## AKAP8 (A-kinase anchoring protein 8), Chlorocebus sabaeus

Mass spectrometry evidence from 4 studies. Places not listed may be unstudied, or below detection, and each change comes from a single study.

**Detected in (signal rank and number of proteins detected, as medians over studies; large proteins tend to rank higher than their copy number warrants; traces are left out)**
- Vero E6 cells | #1900 of 5100 (2 studies, 1500 to 2200)
- Vero E6 cells (Chlorocebus sabaeus with Severe acute respiratory syndrome coronavirus 2) | #2300 of 4400 (3 studies, 1600 to 2900)
- COS-7 cells | #3600 of 7900 (1 study)